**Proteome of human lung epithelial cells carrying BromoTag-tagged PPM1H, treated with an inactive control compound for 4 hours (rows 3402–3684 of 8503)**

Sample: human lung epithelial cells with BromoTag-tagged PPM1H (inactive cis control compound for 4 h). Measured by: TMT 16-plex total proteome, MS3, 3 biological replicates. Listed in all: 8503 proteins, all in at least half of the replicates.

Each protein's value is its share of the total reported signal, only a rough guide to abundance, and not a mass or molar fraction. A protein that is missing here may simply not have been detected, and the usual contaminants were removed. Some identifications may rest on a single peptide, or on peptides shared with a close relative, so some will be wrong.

3402. IPO11 (Importin-11) [Q9UI26] [28 ppm]
3403. RBM15 (RNA-binding protein 15) [Q96T37] [28 ppm]
3404. MRPS10 (Small ribosomal subunit protein uS10m) [P82664] [28 ppm]
3405. RAP2B (Ras-related protein Rap-2b) [P61225] [28 ppm]
3406. GPAT3 (Glycerol-3-phosphate acyltransferase 3) [Q53EU6] [28 ppm]
3407. USP34 (Ubiquitin carboxyl-terminal hydrolase 34) [Q70CQ2] [28 ppm]
3408. NUP58 (Nucleoporin p58/p45) [Q9BVL2] [28 ppm]
3409. COMMD7 (COMM domain-containing protein 7) [Q86VX2] [28 ppm]
3410. LRCH3 (DISP complex protein LRCH3) [Q96II8] [28 ppm]
3411. UROD (Uroporphyrinogen decarboxylase) [P06132] [28 ppm]
3412. MTG1 (Mitochondrial ribosome-associated GTPase 1) [Q9BT17] [28 ppm]
3413. VPS16 (Vacuolar protein sorting-associated protein 16 homolog) [Q9H269] [28 ppm]
3414. MPP7 (MAGUK p55 subfamily member 7) [Q5T2T1] [28 ppm]
3415. PPIE (Peptidyl-prolyl cis-trans isomerase E) [Q9UNP9] [28 ppm]
3416. NUDT15 (Nucleotide triphosphate diphosphatase NUDT15) [Q9NV35] [28 ppm]
3417. TRIP11 (Thyroid receptor-interacting protein 11) [Q15643] [28 ppm]
3418. MECR (Enoyl-[acyl-carrier-protein] reductase, mitochondrial) [Q9BV79] [28 ppm]
3419. MMUT (Methylmalonyl-CoA mutase, mitochondrial) [P22033] [28 ppm]
3420. POLRMT (DNA-directed RNA polymerase, mitochondrial) [O00411] [28 ppm]
3421. UBE2E1 (Ubiquitin-conjugating enzyme E2 E1) [P51965] [28 ppm]
3422. NELFCD (Negative elongation factor C/D) [Q8IXH7] [28 ppm]
3423. SNX4 (Sorting nexin-4) [O95219] [27 ppm]
3424. MIEF1 (Mitochondrial ribosome and complex I assembly factor AltMIEF1) [L0R8F8] [27 ppm]
3425. PPFIBP1 (Liprin-beta-1) [Q86W92] [27 ppm]
3426. GPCPD1 (Glycerophosphocholine phosphodiesterase GPCPD1) [Q9NPB8] [27 ppm]
3427. ATRN (Attractin) [O75882] [27 ppm]
3428. MAZ (Myc-associated zinc finger protein) [P56270] [27 ppm]
3429. NDUFB8 (NADH dehydrogenase [ubiquinone] 1 beta subcomplex subunit 8, mitochondrial) [O95169] [27 ppm]
3430. KYAT3 (Kynurenine--oxoglutarate transaminase 3) [Q6YP21] [27 ppm]
3431. PPP3R1 (Calcineurin subunit B type 1) [P63098] [27 ppm]
3432. PAXX (Protein PAXX) [Q9BUH6] [27 ppm]
3433. ECSIT (Evolutionarily conserved signaling intermediate in Toll pathway, mitochondrial) [Q9BQ95] [27 ppm]
3434. MACROD1 (ADP-ribose glycohydrolase MACROD1) [Q9BQ69] [27 ppm]
3435. ARHGEF2 (Rho guanine nucleotide exchange factor 2) [Q92974] [27 ppm]
3436. HOOK1 (Protein Hook homolog 1) [Q9UJC3] [27 ppm]
3437. MYO5A (Unconventional myosin-Va) [Q9Y4I1] [27 ppm]
3438. GTPBP1 (GTP-binding protein 1) [O00178] [27 ppm]
3439. B3GAT3 (Galactosylgalactosylxylosylprotein 3-beta-glucuronosyltransferase 3) [O94766] [27 ppm]
3440. LRRC41 (Leucine-rich repeat-containing protein 41) [Q15345] [27 ppm]
3441. BOLA3 (BolA-like protein 3) [Q53S33] [27 ppm]
3442. LSM12 (Protein LSM12) [Q3MHD2] [27 ppm]
3443. SFT2D1 (Vesicle transport protein SFT2A) [Q8WV19] [27 ppm]
3444. RRM2B (Ribonucleoside-diphosphate reductase subunit M2 B) [Q7LG56] [27 ppm]
3445. URI1 (Unconventional prefoldin RPB5 interactor 1) [O94763] [27 ppm]
3446. SLC35F6 (Solute carrier family 35 member F6) [Q8N357] [27 ppm]
3447. ZNF185 (Zinc finger protein 185) [O15231] [27 ppm]
3448. MTX3 (Metaxin-3) [Q5HYI7] [27 ppm]
3449. AFAP1 (Actin filament-associated protein 1) [Q8N556] [27 ppm]
3450. NELFE (Negative elongation factor E) [P18615] [27 ppm]
3451. HPF1 (Histone PARylation factor 1) [Q9NWY4] [27 ppm]
3452. STX5 (Syntaxin-5) [Q13190] [27 ppm]
3453. P3H1 (Prolyl 3-hydroxylase 1) [Q32P28] [27 ppm]
3454. TIMM17A (Mitochondrial import inner membrane translocase subunit Tim17-A) [Q99595] [27 ppm]
3455. LRWD1 (Leucine-rich repeat and WD repeat-containing protein 1) [Q9UFC0] [27 ppm]
3456. LRCH1 (Leucine-rich repeat and calponin homology domain-containing protein 1) [Q9Y2L9] [27 ppm]
3457. STAU2 (Double-stranded RNA-binding protein Staufen homolog 2) [Q9NUL3] [27 ppm]
3458. TSSC4 (U5 small nuclear ribonucleoprotein TSSC4) [Q9Y5U2] [27 ppm]
3459. MRPL33 (Large ribosomal subunit protein bL33m) [O75394] [27 ppm]
3460. ERG28 (Ergosterol biosynthetic protein 28 homolog) [Q9UKR5] [27 ppm]
3461. CDKN2AIP (CDKN2A-interacting protein) [Q9NXV6] [27 ppm]
3462. ZWILCH (Protein zwilch homolog) [Q9H900] [27 ppm]
3463. NIPSNAP3A (Protein NipSnap homolog 3A) [Q9UFN0] [27 ppm]
3464. MCFD2 (Multiple coagulation factor deficiency protein 2) [Q8NI22] [27 ppm]
3465. ACBD6 (Acyl-CoA-binding domain-containing protein 6) [Q9BR61] [27 ppm]
3466. WWOX (WW domain-containing oxidoreductase) [Q9NZC7] [27 ppm]
3467. TRADD (Tumor necrosis factor receptor type 1-associated DEATH domain protein) [Q15628] [27 ppm]
3468. EPS15 (Epidermal growth factor receptor substrate 15) [P42566] [27 ppm]
3469. RMDN1 (Regulator of microtubule dynamics protein 1) [Q96DB5] [27 ppm]
3470. CFAP298 (Cilia- and flagella-associated protein 298) [P57076] [27 ppm]
3471. AKAP1 (A-kinase anchor protein 1, mitochondrial) [Q92667] [27 ppm]
3472. ATP6V0A1 (V-type proton ATPase 116 kDa subunit a 1) [Q93050] [27 ppm]
3473. HYPK (Huntingtin-interacting protein K) [Q9NX55] [27 ppm]
3474. RPP25L (Ribonuclease P protein subunit p25-like protein) [Q8N5L8] [27 ppm]
3475. COMMD10 (COMM domain-containing protein 10) [Q9Y6G5] [27 ppm]
3476. POLR2I (DNA-directed RNA polymerase II subunit RPB9) [P36954] [27 ppm]
3477. RPP40 (Ribonuclease P protein subunit p40) [O75818] [27 ppm]
3478. SMAP1 (Stromal membrane-associated protein 1) [Q8IYB5] [27 ppm]
3479. VAC14 (Protein VAC14 homolog) [Q08AM6] [27 ppm]
3480. AIDA (Axin interactor, dorsalization-associated protein) [Q96BJ3] [27 ppm]
3481. MRPL57 (Large ribosomal subunit protein mL63) [Q9BQC6] [27 ppm]
3482. NT5DC2 (5'-nucleotidase domain-containing protein 2) [Q9H857] [27 ppm]
3483. GOPC (Golgi-associated PDZ and coiled-coil motif-containing protein) [Q9HD26] [27 ppm]
3484. SLC33A1 (Acetyl-coenzyme A transporter 1) [O00400] [27 ppm]
3485. TTI1 (TELO2-interacting protein 1 homolog) [O43156] [27 ppm]
3486. POP4 (Ribonuclease P protein subunit p29) [O95707] [27 ppm]
3487. ATG7 (Ubiquitin-like modifier-activating enzyme ATG7) [O95352] [27 ppm]
3488. PRCP (Lysosomal Pro-X carboxypeptidase) [P42785] [27 ppm]
3489. GSTZ1 (Maleylacetoacetate isomerase) [O43708] [27 ppm]
3490. ABCG2 (Broad substrate specificity ATP-binding cassette transporter ABCG2) [Q9UNQ0] [27 ppm]
3491. CLCN3 (H(+)/Cl(-) exchange transporter 3) [P51790] [27 ppm]
3492. OXSM (3-oxoacyl-[acyl-carrier-protein] synthase, mitochondrial) [Q9NWU1] [27 ppm]
3493. SNX7 (Sorting nexin-7) [Q9UNH6] [27 ppm]
3494. SUMO3 (Small ubiquitin-related modifier 3) [P55854] [27 ppm]
3495. DDX10 (Probable ATP-dependent RNA helicase DDX10) [Q13206] [27 ppm]
3496. TTC27 (Tetratricopeptide repeat protein 27) [Q6P3X3] [26 ppm]
3497. VWA8 (von Willebrand factor A domain-containing protein 8) [A3KMH1] [26 ppm]
3498. SCAF8 (SR-related and CTD-associated factor 8) [Q9UPN6] [26 ppm]
3499. STK24 (Serine/threonine-protein kinase 24) [Q9Y6E0] [26 ppm]
3500. MGME1 (Mitochondrial genome maintenance exonuclease 1) [Q9BQP7] [26 ppm]
3501. TAOK1 (Serine/threonine-protein kinase TAO1) [Q7L7X3] [26 ppm]
3502. MVK (Mevalonate kinase) [Q03426] [26 ppm]
3503. ELP2 (Elongator complex protein 2) [Q6IA86] [26 ppm]
3504. ABCB6 (ATP-binding cassette sub-family B member 6) [Q9NP58] [26 ppm]
3505. MYO5C (Unconventional myosin-Vc) [Q9NQX4] [26 ppm]
3506. CHD6 (Chromodomain-helicase-DNA-binding protein 6) [Q8TD26] [26 ppm]
3507. METTL15 (12S rRNA N(4)-cytidine methyltransferase METTL15) [A6NJ78] [26 ppm]
3508. RUSF1 (RUS family member 1) [Q96GQ5] [26 ppm]
3509. ERAP1 (Endoplasmic reticulum aminopeptidase 1) [Q9NZ08] [26 ppm]
3510. GIT2 (ARF GTPase-activating protein GIT2) [Q14161] [26 ppm]
3511. PARN (Poly(A)-specific ribonuclease PARN) [O95453] [26 ppm]
3512. NFIC (Nuclear factor 1 C-type) [P08651] [26 ppm]
3513. TBC1D23 (TBC1 domain family member 23) [Q9NUY8] [26 ppm]
3514. KANK2 (KN motif and ankyrin repeat domain-containing protein 2) [Q63ZY3] [26 ppm]
3515. NRCAM (Neuronal cell adhesion molecule) [Q92823] [26 ppm]
3516. AVEN (Cell death regulator Aven) [Q9NQS1] [26 ppm]
3517. SCO2 (Protein SCO2 homolog, mitochondrial) [O43819] [26 ppm]
3518. RABL6 (Rab-like protein 6) [Q3YEC7] [26 ppm]
3519. TUT1 (Speckle targeted PIP5K1A-regulated poly(A) polymerase) [Q9H6E5] [26 ppm]
3520. RIPK1 (Receptor-interacting serine/threonine-protein kinase 1) [Q13546] [26 ppm]
3521. APPL1 (DCC-interacting protein 13-alpha) [Q9UKG1] [26 ppm]
3522. ACTR10 (Actin-related protein 10) [Q9NZ32] [26 ppm]
3523. TRRAP (Transformation/transcription domain-associated protein) [Q9Y4A5] [26 ppm]
3524. FBXO2 (F-box only protein 2) [Q9UK22] [26 ppm]
3525. FAM3A (Protein FAM3A) [P98173] [26 ppm]
3526. CHAMP1 (Chromosome alignment-maintaining phosphoprotein 1) [Q96JM3] [26 ppm]
3527. SLC27A4 (Long-chain fatty acid transport protein 4) [Q6P1M0] [26 ppm]
3528. SRPK2 (SRSF protein kinase 2) [P78362] [26 ppm]
3529. ATG16L1 (Autophagy-related protein 16-1) [Q676U5] [26 ppm]
3530. MTMR6 (Phosphatidylinositol-3,5-bisphosphate 3-phosphatase MTMR6) [Q9Y217] [26 ppm]
3531. ADO (2-aminoethanethiol dioxygenase) [Q96SZ5] [26 ppm]
3532. GNPAT (Dihydroxyacetone phosphate acyltransferase) [O15228] [26 ppm]
3533. TFCP2 (Alpha-globin transcription factor CP2) [Q12800] [26 ppm]
3534. LRRFIP2 (Leucine-rich repeat flightless-interacting protein 2) [Q9Y608] [26 ppm]
3535. JMJD1C (Probable JmjC domain-containing histone demethylation protein 2C) [Q15652] [26 ppm]
3536. GIT1 (ARF GTPase-activating protein GIT1) [Q9Y2X7] [26 ppm]
3537. VMA21 (Vacuolar ATPase assembly integral membrane protein VMA21) [Q3ZAQ7] [26 ppm]
3538. PURB (Transcriptional regulator protein Pur-beta) [Q96QR8] [26 ppm]
3539. EXD2 (Exonuclease 3'-5' domain-containing protein 2) [Q9NVH0] [26 ppm]
3540. PTER (N-acetyltaurine hydrolase) [Q96BW5] [26 ppm]
3541. ALDH1L1 (Cytosolic 10-formyltetrahydrofolate dehydrogenase) [O75891] [26 ppm]
3542. TRIM38 (E3 ubiquitin-protein ligase TRIM38) [O00635] [26 ppm]
3543. ACAP2 (Arf-GAP with coiled-coil, ANK repeat and PH domain-containing protein 2) [Q15057] [26 ppm]
3544. FCF1 (rRNA-processing protein FCF1 homolog) [Q9Y324] [26 ppm]
3545. TCF25 (Ribosome quality control complex subunit TCF25) [Q9BQ70] [26 ppm]
3546. ABTB3 (Ankyrin repeat- and BTB/POZ domain-containing protein 3) [A6QL63] [26 ppm]
3547. HSDL1 (Inactive hydroxysteroid dehydrogenase-like protein 1) [Q3SXM5] [26 ppm]
3548. ZDHHC13 (Palmitoyltransferase ZDHHC13) [Q8IUH4] [26 ppm]
3549. RNF170 (E3 ubiquitin-protein ligase RNF170) [Q96K19] [26 ppm]
3550. HDHD3 (Haloacid dehalogenase-like hydrolase domain-containing protein 3) [Q9BSH5] [26 ppm]
3551. NUDT16L1 (Tudor-interacting repair regulator protein) [Q9BRJ7] [26 ppm]
3552. SCPEP1 (Retinoid-inducible serine carboxypeptidase) [Q9HB40] [26 ppm]
3553. PHIP (PH-interacting protein) [Q8WWQ0] [26 ppm]
3554. STRA6 (Receptor for retinol uptake STRA6) [Q9BX79] [26 ppm]
3555. COG6 (Conserved oligomeric Golgi complex subunit 6) [Q9Y2V7] [26 ppm]
3556. ADGRE5 (Adhesion G protein-coupled receptor E5) [P48960] [26 ppm]
3557. BCAT1 (Branched-chain-amino-acid aminotransferase, cytosolic) [P54687] [26 ppm]
3558. VAMP5 (Vesicle-associated membrane protein 5) [O95183] [26 ppm]
3559. ELF1 (ETS-related transcription factor Elf-1) [P32519] [26 ppm]
3560. PARG (Poly(ADP-ribose) glycohydrolase) [Q86W56] [26 ppm]
3561. RNASEH2B (Ribonuclease H2 subunit B) [Q5TBB1] [26 ppm]
3562. ISG20L2 (Interferon-stimulated 20 kDa exonuclease-like 2) [Q9H9L3] [26 ppm]
3563. KLC4 (Kinesin light chain 4) [Q9NSK0] [26 ppm]
3564. MCRIP1 (Mapk-regulated corepressor-interacting protein 1) [C9JLW8] [26 ppm]
3565. SLC16A4 (Monocarboxylate transporter 5) [O15374] [26 ppm]
3566. ISCU (Iron-sulfur cluster assembly enzyme ISCU) [Q9H1K1] [26 ppm]
3567. ARPC5L (Actin-related protein 2/3 complex subunit 5-like protein) [Q9BPX5] [26 ppm]
3568. EXOSC5 (Exosome complex component RRP46) [Q9NQT4] [26 ppm]
3569. NFYC (Nuclear transcription factor Y subunit gamma) [Q13952] [26 ppm]
3570. PGK2 (Phosphoglycerate kinase 2) [P07205] [25 ppm]
3571. PKN1 (Serine/threonine-protein kinase N1) [Q16512] [25 ppm]
3572. CHAF1A (Chromatin assembly factor 1 subunit A) [Q13111] [25 ppm]
3573. COG5 (Conserved oligomeric Golgi complex subunit 5) [Q9UP83] [25 ppm]
3574. CWC15 (Spliceosome-associated protein CWC15 homolog) [Q9P013] [25 ppm]
3575. TRMT61A (tRNA (adenine(58)-N(1))-methyltransferase catalytic subunit TRMT61A) [Q96FX7] [25 ppm]
3576. ZCCHC8 (Zinc finger CCHC domain-containing protein 8) [Q6NZY4] [25 ppm]
3577. LGMN (Legumain) [Q99538] [25 ppm]
3578. FBXL18 (F-box/LRR-repeat protein 18) [Q96ME1] [25 ppm]
3579. CD99L2 (CD99 antigen-like protein 2) [Q8TCZ2] [25 ppm]
3580. VTI1A (Vesicle transport through interaction with t-SNAREs homolog 1A) [Q96AJ9] [25 ppm]
3581. ATAD3B (ATPase family AAA domain-containing protein 3B) [Q5T9A4] [25 ppm]
3582. ZC3H7A (Zinc finger CCCH domain-containing protein 7A) [Q8IWR0] [25 ppm]
3583. WDHD1 (WD repeat and HMG-box DNA-binding protein 1) [O75717] [25 ppm]
3584. RANBP3 (Ran-binding protein 3) [Q9H6Z4] [25 ppm]
3585. XPC (DNA repair protein complementing XP-C cells) [Q01831] [25 ppm]
3586. MUC13 (Mucin-13) [Q9H3R2] [25 ppm]
3587. TRMT5 (tRNA (guanine(37)-N(1))-methyltransferase) [Q32P41] [25 ppm]
3588. NOA1 (Nitric oxide-associated protein 1) [Q8NC60] [25 ppm]
3589. TCIRG1 (V-type proton ATPase 116 kDa subunit a 3) [Q13488] [25 ppm]
3590. RHBDD2 (Rhomboid domain-containing protein 2) [Q6NTF9] [25 ppm]
3591. ZNF281 (Zinc finger protein 281) [Q9Y2X9] [25 ppm]
3592. SMYD5 (Protein-lysine N-trimethyltransferase SMYD5) [Q6GMV2] [25 ppm]
3593. SLX9 (Ribosome biogenesis protein SLX9 homolog) [Q9NSI2] [25 ppm]
3594. FAM91A1 (Protein FAM91A1) [Q658Y4] [25 ppm]
3595. ARHGAP12 (Rho GTPase-activating protein 12) [Q8IWW6] [25 ppm]
3596. EPHX2 (Bifunctional epoxide hydrolase 2) [P34913] [25 ppm]
3597. SCYL2 (SCY1-like protein 2) [Q6P3W7] [25 ppm]
3598. MYH14 (Myosin-14) [Q7Z406] [25 ppm]
3599. SLC16A3 (Monocarboxylate transporter 4) [O15427] [25 ppm]
3600. TUBA8 (Tubulin alpha-8 chain) [Q9NY65] [25 ppm]
3601. RAB4A (Ras-related protein Rab-4A) [P20338] [25 ppm]
3602. LRRC57 (Leucine-rich repeat-containing protein 57) [Q8N9N7] [25 ppm]
3603. PITHD1 (PITH domain-containing protein 1) [Q9GZP4] [25 ppm]
3604. YIPF6 (Protein YIPF6) [Q96EC8] [25 ppm]
3605. KDSR (3-ketodihydrosphingosine reductase) [Q06136] [25 ppm]
3606. FADD (FAS-associated death domain protein) [Q13158] [25 ppm]
3607. SAMHD1 (Deoxynucleoside triphosphate triphosphohydrolase SAMHD1) [Q9Y3Z3] [25 ppm]
3608. TSPYL1 (Testis-specific Y-encoded-like protein 1) [Q9H0U9] [25 ppm]
3609. DDX51 (ATP-dependent RNA helicase DDX51) [Q8N8A6] [25 ppm]
3610. NUBPL (Iron-sulfur cluster transfer protein NUBPL) [Q8TB37] [25 ppm]
3611. CCDC50 (Coiled-coil domain-containing protein 50) [Q8IVM0] [25 ppm]
3612. CASP3 (Caspase-3) [P42574] [25 ppm]
3613. INTS7 (Integrator complex subunit 7) [Q9NVH2] [25 ppm]
3614. SMARCB1 (SWI/SNF-related matrix-associated actin-dependent regulator of chromatin subfamily B member 1) [Q12824] [25 ppm]
3615. SPRYD7 (SPRY domain-containing protein 7) [Q5W111] [25 ppm]
3616. RPS6KA1 (Ribosomal protein S6 kinase alpha-1) [Q15418] [25 ppm]
3617. SAP30BP (SAP30-binding protein) [Q9UHR5] [25 ppm]
3618. POLR2L (DNA-directed RNA polymerases I, II, and III subunit RPABC5) [P62875] [25 ppm]
3619. KRI1 (Protein KRI1 homolog) [Q8N9T8] [25 ppm]
3620. DENND10 (DENN domain-containing protein 10) [Q8TCE6] [25 ppm]
3621. MOV10 (Helicase MOV-10) [Q9HCE1] [25 ppm]
3622. ATG4B (Cysteine protease ATG4B) [Q9Y4P1] [25 ppm]
3623. ANKLE2 (Ankyrin repeat and LEM domain-containing protein 2) [Q86XL3] [25 ppm]
3624. MRPL35 (Large ribosomal subunit protein bL35m) [Q9NZE8] [25 ppm]
3625. CCDC97 (Coiled-coil domain-containing protein 97) [Q96F63] [25 ppm]
3626. IFI35 (Interferon-induced 35 kDa protein) [P80217] [25 ppm]
3627. PPP1R9B (Neurabin-2) [Q96SB3] [25 ppm]
3628. SQLE (Squalene monooxygenase) [Q14534] [25 ppm]
3629. PDE6D (Retinal rod rhodopsin-sensitive cGMP 3',5'-cyclic phosphodiesterase subunit delta) [O43924] [25 ppm]
3630. GAK (Cyclin-G-associated kinase) [O14976] [25 ppm]
3631. NIPBL (Nipped-B-like protein) [Q6KC79] [25 ppm]
3632. SLC38A1 (Sodium-coupled neutral amino acid symporter 1) [Q9H2H9] [25 ppm]
3633. ARID2 (AT-rich interactive domain-containing protein 2) [Q68CP9] [25 ppm]
3634. CXXC1 (CXXC-type zinc finger protein 1) [Q9P0U4] [25 ppm]
3635. FMC1 (Protein FMC1 homolog) [Q96HJ9] [25 ppm]
3636. SPAG1 (Sperm-associated antigen 1) [Q07617] [25 ppm]
3637. SMARCD2 (SWI/SNF-related matrix-associated actin-dependent regulator of chromatin subfamily D member 2) [Q92925] [25 ppm]
3638. MAP2 (Microtubule-associated protein 2) [P11137] [25 ppm]
3639. MGST2 (Microsomal glutathione S-transferase 2) [Q99735] [25 ppm]
3640. UBAC2 (Ubiquitin-associated domain-containing protein 2) [Q8NBM4] [25 ppm]
3641. QSOX2 (Sulfhydryl oxidase 2) [Q6ZRP7] [25 ppm]
3642. NCBP3 (Nuclear cap-binding protein subunit 3) [Q53F19] [25 ppm]
3643. MTCL1 (Microtubule cross-linking factor 1) [Q9Y4B5] [25 ppm]
3644. ABRAXAS2 (BRISC complex subunit Abraxas 2) [Q15018] [25 ppm]
3645. GCDH (Glutaryl-CoA dehydrogenase, mitochondrial) [Q92947] [25 ppm]
3646. HDHD2 (Haloacid dehalogenase-like hydrolase domain-containing protein 2) [Q9H0R4] [25 ppm]
3647. CC2D1A (Coiled-coil and C2 domain-containing protein 1A) [Q6P1N0] [25 ppm]
3648. TRAPPC4 (Trafficking protein particle complex subunit 4) [Q9Y296] [25 ppm]
3649. SSU72 (RNA polymerase II subunit A C-terminal domain phosphatase SSU72) [Q9NP77] [25 ppm]
3650. ORC2 (Origin recognition complex subunit 2) [Q13416] [25 ppm]
3651. CCNYL1 (Cyclin-Y-like protein 1) [Q8N7R7] [25 ppm]
3652. NEO1 (Neogenin) [Q92859] [24 ppm]
3653. LSS (Lanosterol synthase) [P48449] [24 ppm]
3654. AGPAT5 (1-acyl-sn-glycerol-3-phosphate acyltransferase epsilon) [Q9NUQ2] [24 ppm]
3655. LRRC58 (Leucine-rich repeat-containing protein 58) [Q96CX6] [24 ppm]
3656. TRIM24 (Transcription intermediary factor 1-alpha) [O15164] [24 ppm]
3657. GINS3 (DNA replication complex GINS protein PSF3) [Q9BRX5] [24 ppm]
3658. SPATS2 (Spermatogenesis-associated serine-rich protein 2) [Q86XZ4] [24 ppm]
3659. TCAF1 (TRPM8 channel-associated factor 1) [Q9Y4C2] [24 ppm]
3660. ASCC1 (Activating signal cointegrator 1 complex subunit 1) [Q8N9N2] [24 ppm]
3661. BLTP2 (Bridge-like lipid transfer protein family member 2) [Q14667] [24 ppm]
3662. HAVCR1 (Hepatitis A virus cellular receptor 1) [Q96D42] [24 ppm]
3663. RETREG3 (Reticulophagy regulator 3) [Q86VR2] [24 ppm]
3664. AVL9 (Late secretory pathway protein AVL9 homolog) [Q8NBF6] [24 ppm]
3665. MYD88 (Myeloid differentiation primary response protein MyD88) [Q99836] [24 ppm]
3666. ARAP3 (Arf-GAP with Rho-GAP domain, ANK repeat and PH domain-containing protein 3) [Q8WWN8] [24 ppm]
3667. TRIOBP (TRIO and F-actin-binding protein) [Q9H2D6] [24 ppm]
3668. DLG1 (Disks large homolog 1) [Q12959] [24 ppm]
3669. PLRG1 (Pleiotropic regulator 1) [O43660] [24 ppm]
3670. MAD1L1 (Mitotic spindle assembly checkpoint protein MAD1) [Q9Y6D9] [24 ppm]
3671. GOLM2 (Protein GOLM2) [Q6P4E1] [24 ppm]
3672. ATRAID (All-trans retinoic acid-induced differentiation factor) [Q6UW56] [24 ppm]
3673. SLC38A2 (Sodium-coupled neutral amino acid symporter 2) [Q96QD8] [24 ppm]
3674. ARHGAP17 (Rho GTPase-activating protein 17) [Q68EM7] [24 ppm]
3675. NSUN5 (28S rRNA (cytosine-C(5))-methyltransferase) [Q96P11] [24 ppm]
3676. METTL5 (rRNA N(6)-adenosine-methyltransferase METTL5) [Q9NRN9] [24 ppm]
3677. NXT1 (NTF2-related export protein 1) [Q9UKK6] [24 ppm]
3678. CEP97 (Centrosomal protein of 97 kDa) [Q8IW35] [24 ppm]
3679. WIPF2 (WAS/WASL-interacting protein family member 2) [Q8TF74] [24 ppm]
3680. ARHGAP35 (Rho GTPase-activating protein 35) [Q9NRY4] [24 ppm]
3681. DCAF1 (DDB1- and CUL4-associated factor 1) [Q9Y4B6] [24 ppm]
3682. NOP9 (Nucleolar protein 9) [Q86U38] [24 ppm]
3683. DNAAF10 (Dynein axonemal assembly factor 10) [Q96MX6] [24 ppm]
3684. NDUFB7 (NADH dehydrogenase [ubiquinone] 1 beta subcomplex subunit 7) [P17568] [24 ppm]